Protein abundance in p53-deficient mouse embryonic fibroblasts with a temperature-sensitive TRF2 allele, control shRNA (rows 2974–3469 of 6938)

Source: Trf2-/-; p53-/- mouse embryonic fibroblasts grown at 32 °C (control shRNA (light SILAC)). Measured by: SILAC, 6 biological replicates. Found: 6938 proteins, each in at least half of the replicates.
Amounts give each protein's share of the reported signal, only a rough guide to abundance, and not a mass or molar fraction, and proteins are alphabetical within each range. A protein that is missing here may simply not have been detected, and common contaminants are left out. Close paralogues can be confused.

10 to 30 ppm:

• Abcc1
• Abitram
• Abr
• Ace3
• Adat2
• Adgrl2
• Adissp
• Aida
• Akap1
• Akt1s1
• Aldh6a1
• Amacr
• Amdhd2
• Ank2
• Ankrd52
• Ano10
• Ap2s1
• Aqp1
• Arhgap18
• Arhgap5
• Arhgef12
• Arhgef18
• Arid1b
• Arln
• Armc6
• Armcx2
• Armt1
• Arrb2
• Atg3
• Atg5
• Atp6v0c
• Atp6v1d
• Atp6v1f
• Atxn7l3b
• Axl
• B2m
• Bacc1
• Bag5
• Bcas3
• Bckdhb
• Bcl10
• Bptf
• Brcc3
• Brd2
• Brd3
• Brox
• Bub1b
• Camk1d
• Casp6
• Cav2
• Cbr4
• Cbx1
• Ccdc102a
• Ccdc43
• Cd151
• Cdc123
• Cdc34
• Cdipt
• Cdk7
• Celf2
• Cep55
• Cers2
• Chaf1a
• Chchd4
• Chd3
• Chd8
• Chmp1b1
• Chmp2b
• Ckap2
• Cks2
• Clpb
• Cnot11
• Cnot2
• Cnot7
• Cnpy3
• Coa3
• Cog7
• Coil
• Col5a2
• Commd6
• Commd7
• Cplane1
• Cpsf4
• Cryzl1
• Csnk1d
• Ctc1
• Ctdspl2
• Cwc27
• Cyth3
• Dbt
• Dcaf7
• Dck
• Dcp1a
• Dctn5
• Dcun1d5
• Ddx24
• Ddx31
• Dhrs11
• Dhx8
• Dido1
• Dip2b
• Dnah8
• Dnajb12
• Dock5
• Dpm3
• Dpy19l1
• Dr1
• Drap1
• Dtymk
• Dynll2
• Dysf
• Ehbp1l1
• Eif4e2
• Eif4ebp2
• Eml1
• Enpp1
• Ep300
• Ep400
• Epb41
• Epn1
• Epn2
• Ergic3
• Exoc6b
• Exoc8
• Fam177a1
• Fam76b
• Fblim1
• Fbn1
• Fcho2
• Fhod1
• Filip1l
• Fkbp5
• Fmnl3
• Fnbp1l
• Fnbp4
• Fth1
• Ftl1
• Galm
• Gatd1
• Gdpd1
• Gins2
• Gipc1
• Git1
• Git2
• Gk
• Gla
• Gne
• Golga5
• Gpkow
• Gprc5a
• Gpx4
• Gsk3a
• Gtf2b
• Gtf2e1
• Gtf2e2
• Gtf3c3
• Gtf3c4
• Gtf3c5
• Gyg1
• Haus3
• Haus5
• Haus6
• Haus7
• Hdac10
• Hdhd2
• Heatr5a
• Hexa
• Hjurp
• Hmces
• Hmmr
• Hnrnph3
• Homer3
• Hsd17b11
• Hsd17b7
• Hspa2
• Iah1
• Ifit3
• Igf1r
• Ikbkg
• Ilkap
• Incenp
• Ipo13
• Iqgap3
• Irf3
• Irgm1
• Isy1
• Jagn1
• Jak1
• Jmjd6
• Jund
• Jup
• Kat7
• Kdm5c
• Kif13b
• Kif3a
• Kif6
• Klc2
• Klhdc4
• Kntc1
• Lamb2
• Larp4b
• Lclat1
• Ldlr
• Lemd2
• Limd2
• Ly6c1/Ly6c2
• Lzic
• Magt1
• Map2k1
• Map4k4
• Map4k5
• Mapk14
• Mapk8
• Mark2
• Mbd3
• Mcat
• Mcc
• Mcm3ap
• Mdp1
• Mecp2
• Med24
• Mettl16
• Mfn1
• Mfsd10
• Mgat1
• Mical2
• Micos10
• Mien1
• Mios
• Mmgt1
• Mob4
• Morf4l1
• Mroh1
• Mrpl11
• Mrpl21
• Mrpl23
• Mrpl41
• Mrpl46
• Mrpl47
• Mrpl50
• Mrps10
• Mrps15
• Mrps18b
• Mrps25
• Mrps30
• Mrrf
• Mrtfb
• Mtmr6
• Mvb12a
• Naa20
• Naa35
• Nacc1
• Naf1
• Naglu
• Nat2
• Ncam1
• Ncbp2
• Nceh1
• Ncs1
• Ncstn
• Ndufa5
• Ndufa6
• Ndufaf2
• Ndufaf7
• Ndufb11
• Ndufb5
• Ndufb9
• Ndufs2
• Ndufs4
• Ndufs6
• Ndufs7
• Ndufv3
• Necap1
• Necap2
• Nelfa
• Nelfcd
• Nelfe
• Nfat5
• Nfib
• Nfic
• Nfkb1
• Nfxl1
• Ngdn
• Nkrf
• Nol7
• Nop53
• Npc1
• Npepl1
• Ntan1
• Nubp2
• Nudt4
• Nxn
• Optn
• Orc4
• Osgep
• Otud6b
• Papola
• Pard3
• Pawr
• Pcbp3
• Pcnt
• Pdcd2
• Pde6d
• Pdlim2
• Pdpk1
• Pdzd8
• Peak1
• Pecr
• Peg3
• Pelo
• Pex19
• Pex3
• Pggt1b
• Phf10
• Pigt
• Pik3c2a
• Pkd2
• Pkp4
• Pld3
• Plekhf1
• Plk1
• Pola2
• Pole3
• Polr1e
• Polr1g
• Polr2i
• Polr2m
• Pon2
• Ppfia1
• Ppil2
• Ppil3
• Ppm1b
• Ppm1f
• Ppp1r10
• Ppp3r1
• Ppt1
• Ppwd1
• Prc1
• Prcp
• Prkdc
• Prmt7
• Prorsd1
• Prpf39
• Prune1
• Psme3ip1
• Psmg3
• Ptgr2
• Ptpn1
• Ptpn9
• Pus10
• Q8C3W1 – Uncharacterized protein C1orf198 homolog
• Qrich1
• R3hdm1
• Rab3a
• Rab4b
• Rab8b
• Ralb
• Ranbp10
• Rars2
• Rb1cc1
• Rbbp5
• Rbm42
• Rbm7
• Recql
• Renbp
• Reps1
• Rexo4
• Rictor
• Romo1
• Rpap1
• Rprd2
• Rps19bp1
• Rrad
• Rrp36
• Rsrc2
• Safb2
• Samd4a
• Sar1b
• Sash1
• Sbf1
• Scamp1
• Scrn1
• Sec14l1
• Selenof
• Senp3
• Setd2
• Setd3
• Shoc2
• Sik3
• Sirt2
• Slain2
• Slc12a7
• Slc1a4
• Slc29a1
• Slc2a1
• Slc38a2
• Slc4a1ap
• Slc7a6
• Slc7a6os
• Slco2a1
• Slu7
• Slx9
• Smad5
• Smap1
• Smg8
• Smpd2
• Snap29
• Snap47
• Snx17
• Sp1
• Spats2
• Spg7
• Sra1
• Srek1
• Srgap2
• Ssu72
• Stambp
• Stk38
• Stn1
• Strip1
• Sugp1
• Sumo3
• Syne3
• Szrd1
• Tacc3
• Taf9
• Tango6
• Taok1
• Tbc1d17
• Tbc1d5
• Tead1
• Terf2ip
• Thyn1
• Tigar
• Timm10
• Tjap1
• Tle1
• Tmem106b
• Tmem11
• Tmem167a
• Tmem209
• Tmf1
• Tmlhe
• Tmsb15l
• Tnrc18
• Toe1
• Tomm20
• Tor1aip2
• Trappc11
• Trappc12
• Trappc5
• Trappc8
• Trip11
• Trip6
• Trmt10c
• Trmt5
• Tsen34
• Tsr2
• Ube2r2
• Ubl7
• Ubr1
• Uevld
• Uhrf2
• Uprt
• Urb1
• Utp11
• Vma21
• Vma22
• Vmn2r60
• Vps13c
• Vps26c
• Vps45
• Vps51
• Wac
• Washc3
• Wbp2
• Wdfy3
• Wdr33
• Wdr4
• Wdr48
• Wdr81
• Wrnip1
• Xpo4
• Yif1b
• Ythdc2
• Ythdf1
• Zc3h7b
• Zfhx3
• Zfpl1
• Zmat2
• Znf512
• Znf593
• Znf638
• Zng1
• Zranb2
• Zswim8